== Homo sapiens SHISA6 (Protein shisa-6) [Q6ZSJ9] ==

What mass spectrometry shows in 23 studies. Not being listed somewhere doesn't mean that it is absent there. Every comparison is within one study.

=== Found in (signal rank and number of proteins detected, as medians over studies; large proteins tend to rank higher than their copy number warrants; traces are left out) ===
cerebrospinal fluid: no. 390 of 990 (10 studies, middle half 310 to 470)
urine: no. 730 of 1900 (4 studies, 640 to 1100)
CA1 region of hippocampus: no. 1300 of 5300 (1 study)
Purkinje cells: no. 2300 of 3400 (1 study)
hippocampus: no. 2500 of 4200 (3 studies, 1000 to 2700)
Ishikawa cells: no. 4100 of 6800 (1 study)

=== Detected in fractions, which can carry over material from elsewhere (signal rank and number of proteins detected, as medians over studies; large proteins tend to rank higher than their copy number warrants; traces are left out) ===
cerebrospinal fluid, bead-enriched fraction: no. 150 of 1500 (1 study)
retina, lysis buffer extract: no. 1300 of 4400 (1 study)

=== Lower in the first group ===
subarachnoid hemorrhage vs control [cerebrospinal fluid from human patients]: 2.7× (n=4)
ATG12 knockout vs wild type [day-12 induced neurons derived from human H9 embryonic stem cells]: 1.5× (n=4)

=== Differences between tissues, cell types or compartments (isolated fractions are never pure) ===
extracellular vesicles vs input CSF [Homo sapiens cerebrospinal fluid]: quantified only in input CSF (n=2, technical repeats)